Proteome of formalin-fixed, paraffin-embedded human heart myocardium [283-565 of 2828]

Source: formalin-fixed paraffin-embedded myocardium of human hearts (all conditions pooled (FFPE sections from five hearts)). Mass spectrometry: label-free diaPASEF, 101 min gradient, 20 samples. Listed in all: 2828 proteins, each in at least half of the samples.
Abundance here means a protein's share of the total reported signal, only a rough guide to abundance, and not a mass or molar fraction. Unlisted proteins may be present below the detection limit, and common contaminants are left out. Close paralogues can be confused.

ETFA (Electron transfer flavoprotein subunit alpha, mitochondrial) [P13804]: 0.061%; DSTN (Destrin) [P60981]: 0.061%; CDH13 (Cadherin-13) [P55290]: 0.061%; IDH3A (Isocitrate dehydrogenase [NAD] subunit alpha, mitochondrial) [P50213]: 0.061%; COL1A2 (Collagen alpha-2(I) chain) [P08123]: 0.06%; MT-ATP6 (ATP synthase F(0) complex subunit a) [P00846]: 0.06%, found in 19 of 20; ADH5 (Alcohol dehydrogenase class-3) [P11766]: 0.06%; NDUFA9 (NADH dehydrogenase [ubiquinone] 1 alpha subcomplex subunit 9, mitochondrial) [Q16795]: 0.06%; NDUFS4 (NADH dehydrogenase [ubiquinone] iron-sulfur protein 4, mitochondrial) [O43181]: 0.06%; SYNM (Synemin) [O15061]: 0.059%; RPS7 (Small ribosomal subunit protein eS7) [P62081]: 0.059%; NDUFB3 (NADH dehydrogenase [ubiquinone] 1 beta subcomplex subunit 3) [O43676]: 0.059%; IDH3B (Isocitrate dehydrogenase [NAD] subunit beta, mitochondrial) [O43837]: 0.059%; LUM (Lumican) [P51884]: 0.059%; GYG1 (Glycogenin-1) [P46976]: 0.058%; SMYD1 (Histone-lysine N-methyltransferase SMYD1) [Q8NB12]: 0.058%; CA2 (Carbonic anhydrase 2) [P00918]: 0.058%.
NDUFC2 (NADH dehydrogenase [ubiquinone] 1 subunit C2) [O95298]: 0.058%; JUP (Junction plakoglobin) [P14923]: 0.058%; SPTAN1 (Spectrin alpha chain, non-erythrocytic 1) [Q13813]: 0.057%; SERPINB6 (Serpin B6) [P35237]: 0.057%; ATP1A1 (Sodium/potassium-transporting ATPase subunit alpha-1) [P05023]: 0.057%; RPL14 (Large ribosomal subunit protein eL14) [P50914]: 0.057%; ATP5IF1 (ATPase inhibitor, mitochondrial) [Q9UII2]: 0.057%; TPM3 (Tropomyosin alpha-3 chain) [P06753]: 0.056%; NME2 (Nucleoside diphosphate kinase B) [P22392]: 0.056%; MT-ND4 (NADH-ubiquinone oxidoreductase chain 4) [P03905]: 0.056%; MCCC2 (Methylcrotonoyl-CoA carboxylase beta chain, mitochondrial) [Q9HCC0]: 0.056%; ADH1B (All-trans-retinol dehydrogenase [NAD(+)] ADH1B) [P00325]: 0.056%; SLC25A11 (Mitochondrial 2-oxoglutarate/malate carrier protein) [Q02978]: 0.056%; SPTBN1 (Spectrin beta chain, non-erythrocytic 1) [Q01082]: 0.055%; CPT1B (Carnitine O-palmitoyltransferase 1, muscle isoform) [Q92523]: 0.055%; GLUD1 (Glutamate dehydrogenase 1, mitochondrial) [P00367]: 0.055%; COQ9 (Ubiquinone biosynthesis protein COQ9, mitochondrial) [O75208]: 0.055%.
FN1 (Fibronectin) [P02751]: 0.055%; RPL8 (Large ribosomal subunit protein uL2) [P62917]: 0.055%; MSN (Moesin) [P26038]: 0.054%; HSDL2 (Hydroxysteroid dehydrogenase-like protein 2) [Q6YN16]: 0.054%; EZR (Ezrin) [P15311]: 0.054%; GSTM3 (Glutathione S-transferase Mu 3) [P21266]: 0.054%; CYB5R1 (NADH-cytochrome b5 reductase 1) [Q9UHQ9]: 0.054%; ALDH7A1 (Alpha-aminoadipic semialdehyde dehydrogenase) [P49419]: 0.054%; NDUFB5 (NADH dehydrogenase [ubiquinone] 1 beta subcomplex subunit 5, mitochondrial) [O43674]: 0.053%; ADPRHL1 (Inactive ADP-ribosyltransferase ARH2) [Q8NDY3]: 0.053%; RPS2 (Small ribosomal subunit protein uS5) [P15880]: 0.053%; OXCT1 (Succinyl-CoA:3-ketoacid coenzyme A transferase 1, mitochondrial) [P55809]: 0.053%; IGHV4-34/IGHV4-61/IGHV4-39/… (Immunoglobulin heavy variable 4-34) [P06331]: 0.052%; CAPZA2 (F-actin-capping protein subunit alpha-2) [P47755]: 0.052%; EEF2 (Elongation factor 2) [P13639]: 0.052%; TUBB6 (Tubulin beta-6 chain) [Q9BUF5]: 0.051%; NDUFS5 (NADH dehydrogenase [ubiquinone] iron-sulfur protein 5) [O43920]: 0.051%.
SSBP1 (Single-stranded DNA-binding protein, mitochondrial) [Q04837]: 0.051%; HNRNPA2B1 (Heterogeneous nuclear ribonucleoproteins A2/B1) [P22626]: 0.051%; LGALS3BP (Galectin-3-binding protein) [Q08380]: 0.05%; AK4 (Adenylate kinase 4, mitochondrial) [P27144]: 0.05%; AK2 (Adenylate kinase 2, mitochondrial) [P54819]: 0.05%; C9 (Complement component C9) [P02748]: 0.05%; CILP (Cartilage intermediate layer protein 1) [O75339]: 0.049%; PLN (Phospholamban) [P26678]: 0.049%, found in 19 of 20; AOC3 (Amine oxidase [copper-containing] 3) [Q16853]: 0.049%; ABLIM1 (Actin-binding LIM protein 1) [O14639]: 0.049%; PPIB (Peptidyl-prolyl cis-trans isomerase B) [P23284]: 0.049%; IVD (Isovaleryl-CoA dehydrogenase, mitochondrial) [P26440]: 0.049%; RPL6 (Large ribosomal subunit protein eL6) [Q02878]: 0.049%; RPS11 (Small ribosomal subunit protein uS17) [P62280]: 0.049%; NDUFA7 (NADH dehydrogenase [ubiquinone] 1 alpha subcomplex subunit 7) [O95182]: 0.048%; GPNMB (Transmembrane glycoprotein NMB) [Q14956]: 0.048%; VTN (Vitronectin) [P04004]: 0.048%.
C1QBP (Complement component 1 Q subcomponent-binding protein, mitochondrial) [Q07021]: 0.048%; FTL (Ferritin light chain) [P02792]: 0.048%; MYH9 (Myosin-9) [P35579]: 0.047%; NIPSNAP3A (Protein NipSnap homolog 3A) [Q9UFN0]: 0.047%; DYNLL1 (Dynein light chain 1, cytoplasmic) [P63167]: 0.047%; RPL18 (Large ribosomal subunit protein eL18) [Q07020]: 0.047%; SUCLG2 (Succinate--CoA ligase [GDP-forming] subunit beta, mitochondrial) [Q96I99]: 0.046%; APOD (Apolipoprotein D) [P05090]: 0.046%; LAMA2 (Laminin subunit alpha-2) [P24043]: 0.046%; YWHAH (14-3-3 protein eta) [Q04917]: 0.046%; FBLN5 (Fibulin-5) [Q9UBX5]: 0.045%; CP (Ceruloplasmin) [P00450]: 0.045%; UGP2 (UTP--glucose-1-phosphate uridylyltransferase) [Q16851]: 0.045%; NDUFA10 (NADH dehydrogenase [ubiquinone] 1 alpha subcomplex subunit 10, mitochondrial) [O95299]: 0.045%; ACSL1 (Long-chain-fatty-acid--CoA ligase 1) [P33121]: 0.045%; IGKV2D-29/IGKV2-29 (Immunoglobulin kappa variable 2D-29) [A0A075B6S2]: 0.045%; CRYM (Ketimine reductase mu-crystallin) [Q14894]: 0.045%.
NDUFB9 (NADH dehydrogenase [ubiquinone] 1 beta subcomplex subunit 9) [Q9Y6M9]: 0.045%; MAOA (Amine oxidase [flavin-containing] A) [P21397]: 0.045%; PYGM (Glycogen phosphorylase, muscle form) [P11217]: 0.044%; RPSA (Small ribosomal subunit protein uS2) [P08865]: 0.044%; NDUFB11 (NADH dehydrogenase [ubiquinone] 1 beta subcomplex subunit 11, mitochondrial) [Q9NX14]: 0.044%; NDUFS7 (NADH dehydrogenase [ubiquinone] iron-sulfur protein 7, mitochondrial) [O75251]: 0.043%; YWHAB (14-3-3 protein beta/alpha) [P31946]: 0.043%; LGALS3 (Galectin-3) [P17931]: 0.043%; BLVRB (Flavin reductase (NADPH)) [P30043]: 0.043%; PSMB6 (Proteasome subunit beta type-6) [P28072]: 0.043%; CPNE3 (Copine-3) [O75131]: 0.043%; EIF5A (Eukaryotic translation initiation factor 5A-1) [P63241]: 0.043%; ANXA7 (Annexin A7) [P20073]: 0.042%; TPM4 (Tropomyosin alpha-4 chain) [P67936]: 0.042%; IGKV3-20 (Immunoglobulin kappa variable 3-20) [P01619]: 0.042%; SLC25A5 (ADP/ATP translocase 2) [P05141]: 0.042%; DPYSL2 (Dihydropyrimidinase-related protein 2) [Q16555]: 0.042%.
HSP90AB1 (Heat shock protein HSP 90-beta) [P08238]: 0.041%; COX7B (Cytochrome c oxidase subunit 7B, mitochondrial) [P24311]: 0.041%; TINAGL1 (Tubulointerstitial nephritis antigen-like) [Q9GZM7]: 0.041%; NDUFA12 (NADH dehydrogenase [ubiquinone] 1 alpha subcomplex subunit 12) [Q9UI09]: 0.041%; STOM (Stomatin) [P27105]: 0.041%; ALDH4A1 (Delta-1-pyrroline-5-carboxylate dehydrogenase, mitochondrial) [P30038]: 0.041%; RPL23A (Large ribosomal subunit protein uL23) [P62750]: 0.04%; PHKA2 (Phosphorylase b kinase regulatory subunit alpha, liver isoform) [P46019]: 0.04%; GPX3 (Glutathione peroxidase 3) [P22352]: 0.04%; H2AZ1/H2AZ2 (Histone H2A.Z) [P0C0S5]: 0.04%; RPS9 (Small ribosomal subunit protein uS4) [P46781]: 0.04%; APOO (MICOS complex subunit MIC26) [Q9BUR5]: 0.04%; GDI2 (Rab GDP dissociation inhibitor beta) [P50395]: 0.04%; APOL2 (Apolipoprotein L2) [Q9BQE5]: 0.04%, found in 19 of 20; F13A1 (Coagulation factor XIII A chain) [P00488]: 0.04%; ACTN1 (Alpha-actinin-1) [P12814]: 0.039%; GSTP1 (Glutathione S-transferase P) [P09211]: 0.039%.
NDUFA11 (NADH dehydrogenase [ubiquinone] 1 alpha subcomplex subunit 11) [Q86Y39]: 0.039%; LMNB2 (Lamin-B2) [Q03252]: 0.039%; PSMB1 (Proteasome subunit beta type-1) [P20618]: 0.039%; GPD1L (Glycerol-3-phosphate dehydrogenase 1-like protein) [Q8N335]: 0.039%; CRP (C-reactive protein) [P02741]: 0.039%; SERPING1 (Plasma protease C1 inhibitor) [P05155]: 0.039%; RPL13 (Large ribosomal subunit protein eL13) [P26373]: 0.039%; SFPQ (Splicing factor, proline- and glutamine-rich) [P23246]: 0.039%; HAGH (Hydroxyacylglutathione hydrolase, mitochondrial) [Q16775]: 0.039%; H1-0 (Histone H1.0) [P07305]: 0.039%; PDIA3 (Protein disulfide-isomerase A3) [P30101]: 0.039%; COL4A1 (Collagen alpha-1(IV) chain) [P02462]: 0.038%; DMD (Dystrophin) [P11532]: 0.038%; CCT8 (T-complex protein 1 subunit theta) [P50990]: 0.038%; RPL31 (Large ribosomal subunit protein eL31) [P62899]: 0.038%; CFL2 (Cofilin-2) [Q9Y281]: 0.037%; DBT (Lipoamide acyltransferase component of branched-chain alpha-keto acid dehydrogenase complex, mitochondrial) [P11182]: 0.037%.
UBE2V1 (Ubiquitin-conjugating enzyme E2 variant 1) [Q13404]: 0.037%; MYL9 (Myosin regulatory light polypeptide 9) [P24844]: 0.037%; ACOT13 (Acyl-coenzyme A thioesterase 13) [Q9NPJ3]: 0.037%; RPS13 (Small ribosomal subunit protein uS15) [P62277]: 0.037%; ATP1B1 (Sodium/potassium-transporting ATPase subunit beta-1) [P05026]: 0.036%; CLTC (Clathrin heavy chain 1) [Q00610]: 0.036%; CRIP2 (Cysteine-rich protein 2) [P52943]: 0.036%; XIRP1 (Xin actin-binding repeat-containing protein 1) [Q702N8]: 0.036%; AFG3L2 (Mitochondrial inner membrane m-AAA protease component AFG3L2) [Q9Y4W6]: 0.036%; RPS3 (Small ribosomal subunit protein uS3) [P23396]: 0.036%; RPL34 (Large ribosomal subunit protein eL34) [P49207]: 0.036%; TPP1 (Tripeptidyl-peptidase 1) [O14773]: 0.036%; HNRNPK (Heterogeneous nuclear ribonucleoprotein K) [P61978]: 0.036%; WDR1 (WD repeat-containing protein 1) [O75083]: 0.035%; HSPB2 (Heat shock protein beta-2) [Q16082]: 0.035%; PSMA5 (Proteasome subunit alpha type-5) [P28066]: 0.035%; SELENBP1 (Methanethiol oxidase) [Q13228]: 0.035%.
RPL7 (Large ribosomal subunit protein uL30) [P18124]: 0.035%; A2M (Alpha-2-macroglobulin) [P01023]: 0.035%; ITGA7 (Integrin alpha-7) [Q13683]: 0.035%; HP (Haptoglobin) [P00738]: 0.034%, found in 19 of 20; SRI (Sorcin) [P30626]: 0.034%; NDUFB7 (NADH dehydrogenase [ubiquinone] 1 beta subcomplex subunit 7) [P17568]: 0.034%; CRYZ (Quinone oxidoreductase) [Q08257]: 0.034%; NPM1 (Nucleophosmin) [P06748]: 0.034%; RPL19 (Large ribosomal subunit protein eL19) [P84098]: 0.034%; OPA3 (Optic atrophy 3 protein) [Q9H6K4]: 0.034%; PFN1 (Profilin-1) [P07737]: 0.034%; ANXA3 (Annexin A3) [P12429]: 0.033%; CTSZ (Cathepsin Z) [Q9UBR2]: 0.033%; RPL10A (Large ribosomal subunit protein uL1) [P62906]: 0.033%; SAMM50 (Sorting and assembly machinery component 50 homolog) [Q9Y512]: 0.033%; ALDH9A1 (4-trimethylaminobutyraldehyde dehydrogenase) [P49189]: 0.033%; RPL22 (Large ribosomal subunit protein eL22) [P35268]: 0.033%.
CNDP2 (Cytosolic non-specific dipeptidase) [Q96KP4]: 0.032%; IDH3G (Isocitrate dehydrogenase [NAD] subunit gamma, mitochondrial) [P51553]: 0.032%; RPL4 (Large ribosomal subunit protein uL4) [P36578]: 0.032%; PGAM1 (Phosphoglycerate mutase 1) [P18669]: 0.032%; HBG2 (Hemoglobin subunit gamma-2) [P69892]: 0.032%; RPS3A (Small ribosomal subunit protein eS1) [P61247]: 0.032%; ARF3/ARF1 (ADP-ribosylation factor 3) [P61204]: 0.032%; MLYCD (Malonyl-CoA decarboxylase, mitochondrial) [O95822]: 0.032%; COQ5 (2-methoxy-6-polyprenyl-1,4-benzoquinol methylase, mitochondrial) [Q5HYK3]: 0.032%; RPS16 (Small ribosomal subunit protein uS9) [P62249]: 0.032%; CANX (Calnexin) [P27824]: 0.032%; SLMAP (Sarcolemmal membrane-associated protein) [Q14BN4]: 0.032%; GC (Vitamin D-binding protein) [P02774]: 0.032%; TMOD1 (Tropomodulin-1) [P28289]: 0.032%; SGCA (Alpha-sarcoglycan) [Q16586]: 0.032%; ANXA1 (Annexin A1) [P04083]: 0.032%; COL18A1 (Collagen alpha-1(XVIII) chain) [P39060]: 0.032%.
LAMA5 (Laminin subunit alpha-5) [O15230]: 0.032%; EEF1G (Elongation factor 1-gamma) [P26641]: 0.031%; OBSCN (Obscurin) [Q5VST9]: 0.031%; COL15A1 (Collagen alpha-1(XV) chain) [P39059]: 0.031%; SYNPO2L (Synaptopodin 2-like protein) [Q9H987]: 0.031%; S100A8 (Protein S100-A8) [P05109]: 0.031%; CYB5R2 (NADH-cytochrome b5 reductase 2) [Q6BCY4]: 0.031%, found in 19 of 20; PPA2 (Inorganic pyrophosphatase 2, mitochondrial) [Q9H2U2]: 0.031%; MYL12B/MYL12A (Myosin regulatory light chain 12B) [O14950]: 0.031%; RPS18 (Small ribosomal subunit protein uS13) [P62269]: 0.03%; RAB10 (Ras-related protein Rab-10) [P61026]: 0.03%; RPS28 (Small ribosomal subunit protein eS28) [P62857]: 0.03%; ALDH6A1 (Methylmalonate-semialdehyde/malonate-semialdehyde dehydrogenase [acylating], mitochondrial) [Q02252]: 0.03%; NIPSNAP3B (Protein NipSnap homolog 3B) [Q9BS92]: 0.03%; SORBS1 (Sorbin and SH3 domain-containing protein 1) [Q9BX66]: 0.03%; PSMB2 (Proteasome subunit beta type-2) [P49721]: 0.03%; RPS10 (Small ribosomal subunit protein eS10) [P46783]: 0.03%.
RACK1 (Small ribosomal subunit protein RACK1) [P63244]: 0.03%; CAPZB (F-actin-capping protein subunit beta) [P47756]: 0.03%; AHNAK (Neuroblast differentiation-associated protein AHNAK) [Q09666]: 0.03%; TALDO1 (Transaldolase) [P37837]: 0.03%; DPT (Dermatopontin) [Q07507]: 0.03%; NES (Nestin) [P48681]: 0.03%; P4HB (Protein disulfide-isomerase) [P07237]: 0.03%; NDUFB8 (NADH dehydrogenase [ubiquinone] 1 beta subcomplex subunit 8, mitochondrial) [O95169]: 0.03%; SYNPO2 (Synaptopodin-2) [Q9UMS6]: 0.029%; RPS6 (Small ribosomal subunit protein eS6) [P62753]: 0.029%; PRKAR1A (cAMP-dependent protein kinase type I-alpha regulatory subunit) [P10644]: 0.029%; NDUFB1 (NADH dehydrogenase [ubiquinone] 1 beta subcomplex subunit 1) [O75438]: 0.029%; CTNNA3 (Catenin alpha-3) [Q9UI47]: 0.029%; TAGLN (Transgelin) [Q01995]: 0.029%; UBE2N (Ubiquitin-conjugating enzyme E2 N) [P61088]: 0.029%; GLO1 (Lactoylglutathione lyase) [Q04760]: 0.029%; GYS1 (Glycogen [starch] synthase, muscle) [P13807]: 0.029%.
CSTB (Cystatin-B) [P04080]: 0.028%; RPS19 (Small ribosomal subunit protein eS19) [P39019]: 0.028%; CMBL (Carboxymethylenebutenolidase homolog) [Q96DG6]: 0.028%; MT-ND5 (NADH-ubiquinone oxidoreductase chain 5) [P03915]: 0.028%; TIMM21 (Mitochondrial import inner membrane translocase subunit Tim21) [Q9BVV7]: 0.028%; CFL1 (Cofilin-1) [P23528]: 0.028%; RPL35A (Large ribosomal subunit protein eL33) [P18077]: 0.028%; RAN (GTP-binding nuclear protein Ran) [P62826]: 0.028%; RPL7A (Large ribosomal subunit protein eL8) [P62424]: 0.028%; RPS15A (Small ribosomal subunit protein uS8) [P62244]: 0.028%; L2HGDH (L-2-hydroxyglutarate dehydrogenase, mitochondrial) [Q9H9P8]: 0.028%; PPL (Periplakin) [O60437]: 0.027%, found in 15 of 20; GANAB (Neutral alpha-glucosidase AB) [Q14697]: 0.027%; ACO1 (Cytoplasmic aconitate hydratase) [P21399]: 0.027%; STOML2 (Stomatin-like protein 2, mitochondrial) [Q9UJZ1]: 0.027%; DSG2 (Desmoglein-2) [Q14126]: 0.026%; UQCRH (Cytochrome b-c1 complex subunit 6, mitochondrial) [P07919]: 0.026%.
PGAM5 (Serine/threonine-protein phosphatase PGAM5, mitochondrial) [Q96HS1]: 0.026%; SCARB2 (Lysosome membrane protein 2) [Q14108]: 0.026%; NDUFA8 (NADH dehydrogenase [ubiquinone] 1 alpha subcomplex subunit 8) [P51970]: 0.026%; RPL9 (Large ribosomal subunit protein uL6) [P32969]: 0.026%; COQ6 (Ubiquinone biosynthesis monooxygenase COQ6, mitochondrial) [Q9Y2Z9]: 0.026%; ESD (S-formylglutathione hydrolase) [P10768]: 0.026%; EPDR1 (Mammalian ependymin-related protein 1) [Q9UM22]: 0.026%; PALLD (Palladin) [Q8WX93]: 0.026%; APEH (Acylamino-acid-releasing enzyme) [P13798]: 0.026%; RPL26 (Large ribosomal subunit protein uL24) [P61254]: 0.026%; RNH1 (Ribonuclease inhibitor) [P13489]: 0.026%; RPS20 (Small ribosomal subunit protein uS10) [P60866]: 0.026%; GNB1 (Guanine nucleotide-binding protein G(I)/G(S)/G(T) subunit beta-1) [P62873]: 0.026%; LRPPRC (Leucine-rich PPR motif-containing protein, mitochondrial) [P42704]: 0.026%; RAP1A (Ras-related protein Rap-1A) [P62834]: 0.026%; SUOX (Sulfite oxidase, mitochondrial) [P51687]: 0.026%; COQ8A (Atypical kinase COQ8A, mitochondrial) [Q8NI60]: 0.026%.
GRHPR (Glyoxylate reductase/hydroxypyruvate reductase) [Q9UBQ7]: 0.025%; COL3A1 (Collagen alpha-1(III) chain) [P02461]: 0.025%; HSPB8 (Heat shock protein beta-8) [Q9UJY1]: 0.025%; ACSS1 (Acetyl-coenzyme A synthetase 2-like, mitochondrial) [Q9NUB1]: 0.025%; RAB1A (Ras-related protein Rab-1A) [P62820]: 0.025%; ARHGDIA (Rho GDP-dissociation inhibitor 1) [P52565]: 0.025%; PSMB5 (Proteasome subunit beta type-5) [P28074]: 0.025%; BCKDHA (2-oxoisovalerate dehydrogenase subunit alpha, mitochondrial) [P12694]: 0.025%; ACADS (Short-chain specific acyl-CoA dehydrogenase, mitochondrial) [P16219]: 0.025%; PRKACA (cAMP-dependent protein kinase catalytic subunit alpha) [P17612]: 0.025%; LAP3 (Cytosol aminopeptidase) [P28838]: 0.025%; IGLL5 (Immunoglobulin lambda-like polypeptide 5) [B9A064]: 0.025%; GLRX (Glutaredoxin-1) [P35754]: 0.025%; CLTB (Clathrin light chain B) [P09497]: 0.025%; EEF1A1/EEF1A1P5 (Elongation factor 1-alpha 1) [P68104]: 0.025%; LAMB1 (Laminin subunit beta-1) [P07942]: 0.025%; TLN2 (Talin-2) [Q9Y4G6]: 0.025%.
RPL27A (Large ribosomal subunit protein uL15) [P46776]: 0.025%; C1QB (Complement C1q subcomponent subunit B) [P02746]: 0.024%; DYSF (Dysferlin) [O75923]: 0.024%; ALDH5A1 (Succinate-semialdehyde dehydrogenase, mitochondrial) [P51649]: 0.024%; PFKP (ATP-dependent 6-phosphofructokinase, platelet type) [Q01813]: 0.024%; IGHG4 (Immunoglobulin heavy constant gamma 4) [P01861]: 0.024%; PLGRKT (Plasminogen receptor (KT)) [Q9HBL7]: 0.024%; PDIA6 (Protein disulfide-isomerase A6) [Q15084]: 0.024%; CTNNB1 (Catenin beta-1) [P35222]: 0.024%; PLIN4 (Perilipin-4) [Q96Q06]: 0.024%; YWHAQ (14-3-3 protein theta) [P27348]: 0.024%.